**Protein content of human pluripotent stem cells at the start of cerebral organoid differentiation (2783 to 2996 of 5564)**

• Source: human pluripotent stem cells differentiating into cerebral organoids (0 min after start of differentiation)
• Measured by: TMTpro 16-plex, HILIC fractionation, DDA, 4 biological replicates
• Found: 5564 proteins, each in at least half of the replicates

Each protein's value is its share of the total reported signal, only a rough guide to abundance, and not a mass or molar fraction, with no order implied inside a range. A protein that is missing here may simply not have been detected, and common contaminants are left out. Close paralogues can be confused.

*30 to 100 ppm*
• Alanine--tRNA ligase, mitochondrial (AARS2) [Q5JTZ9]
• sn-1-specific diacylglycerol lipase ABHD11 (ABHD11) [Q8NFV4]
• Activator of basal transcription 1 (ABT1) [Q9ULW3]
• Peroxisomal acyl-coenzyme A oxidase 1 (ACOX1) [Q15067]
• Aminoacylase-1 (ACY1) [Q03154]
• Protein argonaute-1 (AGO1) [Q9UL18]
• Allograft inflammatory factor 1-like (AIF1L) [Q9BQI0]
• AMP deaminase 2 (AMPD2) [Q01433]
• ADP-ribosylation factor GTPase-activating protein 2 (ARFGAP2) [Q8N6H7]
• Armadillo repeat-containing protein 10 (ARMC10) [Q8N2F6]
• LisH domain-containing protein ARMC9 (ARMC9) [Q7Z3E5]
• Tether containing UBX domain for GLUT4 (ASPSCR1) [Q9BZE9]
• Ubiquitin-like-conjugating enzyme ATG3 (ATG3) [Q9NT62]
• Atlastin-3 (ATL3) [Q6DD88]
• Sodium/potassium-transporting ATPase subunit alpha-2 (ATP1A2) [P50993]
• ATP synthase F(0) complex subunit f, mitochondrial (ATP5MF/PTCD1) [P56134]
• BAG family molecular chaperone regulator 5 (BAG5) [Q9UL15]
• BAR/IMD domain-containing adapter protein 2-like 1 (BAIAP2L1) [Q9UHR4]
• Dehydrogenase/reductase SDR family member 6 (BDH2) [Q9BUT1]
• Baculoviral IAP repeat-containing protein 5 (BIRC5) [O15392]
• Bromodomain-containing protein 1 (BRD1) [O95696]
• Bromodomain-containing protein 2 (BRD2) [P25440]
• Bromodomain-containing protein 8 (BRD8) [Q9H0E9]
• Protein Njmu-R1 (C17orf75) [Q9HAS0]
• UPF0690 protein C1orf52 (C1orf52) [Q8N6N3]
• Carbonic anhydrase 2 (CA2) [P00918]
• Voltage-dependent calcium channel subunit alpha-2/delta-1 (CACNA2D1) [P54289]
• Voltage-dependent calcium channel subunit alpha-2/delta-2 (CACNA2D2) [Q9NY47]
• Caspase-3 (CASP3) [P42574]
• Caspase-6 (CASP6) [P55212]
• Coiled-coil domain-containing protein 134 (CCDC134) [Q9H6E4]
• Coiled-coil domain-containing protein 86 (CCDC86) [Q9H6F5]
• Cadherin-6 (CDH6) [P55285]
• CDK5 regulatory subunit-associated protein 3 (CDK5RAP3) [Q96JB5]
• CDKN2AIP N-terminal-like protein (CDKN2AIPNL) [Q96HQ2]
• Centrosome-associated protein 350 (CEP350) [Q5VT06]
• Charged multivesicular body protein 1a (CHMP1A) [Q9HD42]
• CDGSH iron-sulfur domain-containing protein 1 (CISD1) [Q9NZ45]
• Cytoskeleton-associated protein 2 (CKAP2) [Q8WWK9]
• Cyclin-dependent kinases regulatory subunit 1 (CKS1B) [P61024]
• Protein CLEC16A (CLEC16A) [Q2KHT3]
• ATP-dependent Clp protease proteolytic subunit, mitochondrial (CLPP) [Q16740]
• CCR4-NOT transcription complex subunit 2 (CNOT2) [Q9NZN8]
• Conserved oligomeric Golgi complex subunit 2 (COG2) [Q14746]
• Cytochrome c oxidase subunit 7C, mitochondrial (COX7C) [P15954]
• Cyclic AMP-responsive element-binding protein 1 (CREB1) [P16220]
• Dynactin subunit 4 (DCTN4) [Q9UJW0]
• DCN1-like protein 5 (DCUN1D5) [Q9BTE7]
• ATP-dependent RNA helicase DDX39A (DDX39A) [O00148]
• Eukaryotic translation initiation factor 1 (EIF1/EIF1B) [P41567]
• Probable RNA-binding protein EIF1AD (EIF1AD) [Q8N9N8]
• Eukaryotic translation initiation factor 2D (EIF2D) [P41214]
• Ribosomal RNA small subunit methyltransferase NEP1 (EMG1) [Q92979]
• Echinoderm microtubule-associated protein-like 1 (EML1) [O00423]
• Exosome complex component RRP42 (EXOSC7) [Q15024]
• Fatty acid-binding protein, brain (FABP7) [O15540]
• FAST kinase domain-containing protein 5, mitochondrial (FASTKD5) [Q7L8L6]
• Fructosamine-3-kinase (FN3K) [Q9H479]
• FAD-dependent oxidoreductase domain-containing protein 2 (FOXRED2) [Q8IWF2]
• Frataxin, mitochondrial (FXN) [Q16595]
• Galactokinase (GALK1) [P51570]
• DNA replication complex GINS protein PSF1 (GINS1) [Q14691]
• Ganglioside GM2 activator (GM2A) [P17900]
• Guanine nucleotide-binding protein G(q) subunit alpha (GNAQ) [P50148]
• Golgi integral membrane protein 4 (GOLIM4) [O00461]
• Golgi-associated PDZ and coiled-coil motif-containing protein (GOPC) [Q9HD26]
• GPI-anchor transamidase component GPAA1 (GPAA1) [O43292]
• G patch domain-containing protein 4 (GPATCH4) [Q5T3I0]
• Protein GPR107 (GPR107) [Q5VW38]
• Glutathione peroxidase 7 (GPX7) [Q96SL4]
• Maleylacetoacetate isomerase (GSTZ1) [O43708]
• General transcription factor IIF subunit 1 (GTF2F1) [P35269]
• Tumor protein D52 (H0YC42)
• 5'-deoxynucleotidase HDDC2 (HDDC2) [Q7Z4H3]
• Haloacid dehalogenase-like hydrolase domain-containing 5 (HDHD5) [Q9BXW7]
• 3-hydroxyisobutyrate dehydrogenase, mitochondrial (HIBADH) [P31937]
• Protein Hikeshi (HIKESHI) [Q53FT3]
• Non-histone chromosomal protein HMG-14 (HMGN1) [P05114]
• Heme oxygenase 1 (HMOX1) [P09601]
• Protein Hook homolog 1 (HOOK1) [Q9UJC3]
• Integrin-linked kinase-associated serine/threonine phosphatase 2C (ILKAP) [Q9H0C8]
• U3 small nucleolar ribonucleoprotein protein IMP4 (IMP4) [Q96G21]
• Inhibitor of growth protein 5 (ING5) [Q8WYH8]
• Integrator complex subunit 11 (INTS11) [Q5TA45]
• Immunity-related GTPase family Q protein (IRGQ) [Q8WZA9]
• Ubiquitin-like protein ISG15 (ISG15) [P05161]
• Probable JmjC domain-containing histone demethylation protein 2C (JMJD1C) [Q15652]
• Histone acetyltransferase KAT7 (KAT7) [O95251]
• Kinesin-like protein KIF22 (KIF22) [Q14807]
• Kinesin light chain 2 (KLC2) [Q9H0B6]
• Laminin subunit beta-2 (LAMB2) [P55268]
• Ragulator complex protein LAMTOR2 (LAMTOR2) [Q9Y2Q5]
• La-related protein 4 (LARP4) [Q71RC2]
• Ligand dependent nuclear receptor corepressor like (LCORL) [A0A1B0GVP4]
• Galectin-3 (LGALS3) [P17931]
• Legumain (LGMN) [Q99538]
• VIP36-like protein (LMAN2L) [Q9H0V9]
• Lipoma-preferred partner (LPP) [Q93052]
• Putative RNA-binding protein Luc7-like 1 (LUC7L) [Q9NQ29]
• Lysophospholipase-like protein 1 (LYPLAL1) [Q5VWZ2]
• Mitotic spindle assembly checkpoint protein MAD2B (MAD2L2) [Q9UI95]
• MAP7 domain-containing protein 1 (MAP7D1) [Q3KQU3]
• MAP kinase-activated protein kinase 2 (MAPKAPK2) [P49137]
• Mediator of RNA polymerase II transcription subunit 28 (MED28) [Q9H204]
• Mesoderm-specific transcript homolog protein (MEST) [Q5EB52]
• MICOS complex subunit MIC13 (MICOS13) [Q5XKP0]
• Mitochondrial intermediate peptidase (MIPEP) [Q99797]
• Mannose-6-phosphate isomerase (MPI) [P34949]
• Large ribosomal subunit protein bL21m (MRPL21) [Q7Z2W9]
• Large ribosomal subunit protein uL22m (MRPL22) [Q9NWU5]
• Large ribosomal subunit protein bL28m (MRPL28) [Q13084]
• Large ribosomal subunit protein uL30m (MRPL30) [Q8TCC3]
• Large ribosomal subunit protein uL4m (MRPL4) [Q9BYD3]
• Large ribosomal subunit protein mL65 (MRPS30) [Q9NP92]
• Cytochrome c oxidase subunit 2 (MT-CO2) [P00403]
• Mitochondrial carrier homolog 1 (MTCH1) [Q9NZJ7]
• Mitochondrial fission process protein 1 (MTFP1) [Q9UDX5]
• Unconventional myosin-Ie (MYO1E) [Q12965]
• N-alpha-acetyltransferase 16, NatA auxiliary subunit (NAA16) [Q6N069]
• Nicotinate phosphoribosyltransferase (NAPRT) [Q6XQN6]
• Asparaginyl-tRNA synthetase (NARS2) [Q96I59]
• Nucleoporin NDC1 (NDC1) [Q9BTX1]
• NADH dehydrogenase [ubiquinone] 1 alpha subcomplex assembly factor 4 (NDUFAF4) [Q9P032]
• NADH dehydrogenase [ubiquinone] 1 beta subcomplex subunit 11, mitochondrial (NDUFB11) [Q9NX14]
• NADH dehydrogenase [ubiquinone] 1 beta subcomplex subunit 3 (NDUFB3) [O43676]
• Adaptin ear-binding coat-associated protein 2 (NECAP2) [Q9NVZ3]
• Neurofilament light polypeptide (NEFL) [P07196]
• Nuclear transcription factor Y subunit beta (NFYB) [P25208]
• NHL repeat-containing protein 2 (NHLRC2) [Q8NBF2]
• Nuclear receptor-binding protein (NRBP1) [Q9UHY1]
• Ribosome biogenesis protein NSA2 homolog (NSA2) [O95478]
• NEDD8 ultimate buster 1 (NUB1) [Q9Y5A7]
• Serine/threonine-protein kinase PAK 4 (PAK4) [O96013]
• Alpha-parvin (PARVA) [Q9NVD7]
• Peroxisomal biogenesis factor 19 (PEX19) [P40855]
• GPI-anchor transamidase (PIGK) [Q92643]
• Phosphatidylinositol 3-kinase catalytic subunit type 3 (PIK3C3) [Q8NEB9]
• Phosphomevalonate kinase (PMVK) [Q15126]
• DNA polymerase alpha subunit B (POLA2) [Q14181]
• DNA polymerase epsilon catalytic subunit A (POLE) [Q07864]
• DNA-directed RNA polymerases I, II, and III subunit RPABC1 (POLR2E) [P19388]
• DNA-directed RNA polymerase II subunit RPB11-b2 (POLR2J3/POLR2J2/POLR2J) [Q9H1A7]
• Periphilin-1 (PPHLN1) [Q8NEY8]
• Peptidyl-prolyl cis-trans isomerase G (PPIG) [Q13427]
• Guanine nucleotide-exchange factor SEC12 (PREB) [Q9HCU5]
• 5'-AMP-activated protein kinase catalytic subunit alpha-1 (PRKAA1) [Q13131]
• cAMP-dependent protein kinase catalytic subunit beta (PRKACB) [P22694]
• Phosphoribosyl pyrophosphate synthase-associated protein 1 (PRPSAP1) [Q14558]
• Proline-rich protein 36 (PRR36) [Q9H6K5]
• 26S proteasome non-ATPase regulatory subunit 14 (PSMD14) [O00487]
• Phosphoserine phosphatase (PSPH) [P78330]
• Tyrosine-protein phosphatase non-receptor type 2 (PTPN2) [P17706]
• Pseudouridine-5'-phosphatase (PUDP) [Q08623]
• Ras-related protein Rab-23 (RAB23) [Q9ULC3]
• Ras-related protein Rab-3D (RAB3D) [O95716]
• Ras-related protein Rab-4A (RAB4A) [P20338]
• Ras-related protein Rab-5B (RAB5B) [P61020]
• Rab-like protein 6 (RABL6) [Q3YEC7]
• RNA guanine-N7 methyltransferase activating subunit (RAMAC/RAMACL) [Q9BTL3]
• RNA-binding protein 3 (RBM3) [P98179]
• RNA-binding protein 33 (RBM33) [Q96EV2]
• RNA-binding protein 47 (RBM47) [A0AV96]
• RNA 3'-terminal phosphate cyclase-like protein (RCL1) [Q9Y2P8]
• RNA exonuclease 4 (REXO4) [Q9GZR2]
• Receptor-interacting serine/threonine-protein kinase 1 (RIPK1) [Q13546]
• mRNA-capping enzyme (RNGTT) [O60942]
• Small ribosomal subunit protein eS27 (RPS27) [P42677]
• Ubiquitin-ribosomal protein eS31 fusion protein (RPS27A) [P62979]
• Ras suppressor protein 1 (RSU1) [Q15404]
• RWD domain-containing protein 1 (RWDD1) [Q9H446]
• Sal-like protein 3 (SALL3) [Q9BXA9]
• Protein sel-1 homolog 1 (SEL1L) [Q9UBV2]
• Actin-histidine N-methyltransferase (SETD3) [Q86TU7]
• SH3 domain-binding protein 1 (SH3BP1) [Q9Y3L3]
• Sedoheptulokinase (SHPK) [Q9UHJ6]
• Synaptosomal-associated protein 23 (SNAP23) [O00161]
• Sorting nexin-3 (SNX3) [O60493]
• Maspardin (SPG21) [Q9NZD8]
• Microtubule nucleation factor SSNA1 (SSNA1) [O43805]
• Translocon-associated protein subunit gamma (SSR3) [Q9UNL2]
• STAM-binding protein (STAMBP) [O95630]
• Striatin-interacting protein 1 (STRIP1) [Q5VSL9]
• Syntaxin-1B (STX1B) [P61266]
• Syntaxin-binding protein 3 (STXBP3) [O00186]
• Polycomb protein SUZ12 (SUZ12) [Q15022]
• TGF-beta-activated kinase 1 and MAP3K7-binding protein 1 (TAB1) [Q15750]
• Transcription initiation factor TFIID subunit 7 (TAF7) [Q15545]
• RISC-loading complex subunit TARBP2 (TARBP2) [Q15633]
• Serine/threonine-protein kinase TBK1 (TBK1) [Q9UHD2]
• Dimethyladenosine transferase 1, mitochondrial (TFB1M) [Q8WVM0]
• Cytotoxic granule associated RNA binding protein TIA1 (TIA1) [P31483]
• Serine/threonine-protein kinase tousled-like 2 (TLK2) [Q86UE8]
• Trinucleotide repeat-containing gene 6C protein (TNRC6C) [Q9HCJ0]
• Apoptosis-stimulating of p53 protein 2 (TP53BP2) [Q13625]
• TPR and ankyrin repeat-containing protein 1 (TRANK1) [O15050]
• Trafficking protein particle complex subunit 4 (TRAPPC4) [Q9Y296]
• tRNA (guanine(26)-N(2))-dimethyltransferase (TRMT1) [Q9NXH9]
• Multifunctional methyltransferase subunit TRM112-like protein (TRMT112) [Q9UI30]
• Tetraspanin-6 (TSPAN6) [O43657]
• Thiosulfate:glutathione sulfurtransferase (TSTD1) [Q8NFU3]
• Tubulin beta-2B chain (TUBB2B) [Q9BVA1]
• Gamma-tubulin complex component 2 (TUBGCP2) [Q9BSJ2]
• Twinfilin-1 (TWF1) [Q12792]
• Ubiquitin-conjugating enzyme E2 R2 (UBE2R2) [Q712K3]
• Ubiquinol-cytochrome c reductase complex assembly factor 2 (UQCC2) [Q9BRT2]
• Cytochrome b-c1 complex subunit 8 (UQCRQ) [O14949]
• Ubiquitin carboxyl-terminal hydrolase 8 (USP8) [P40818]
• Something about silencing protein 10 (UTP3) [Q9NQZ2]
• Vacuolar protein-sorting-associated protein 25 (VPS25) [Q9BRG1]
• Vacuolar protein sorting-associated protein 41 homolog (VPS41) [P49754]
• Actin-binding protein WASF2 (WASF2) [Q9Y6W5]
• Methylosome protein WDR77 (WDR77) [Q9BQA1]
• DNA repair protein XRCC4 (XRCC4) [Q13426]
• Protein zwilch homolog (ZWILCH) [Q9H900]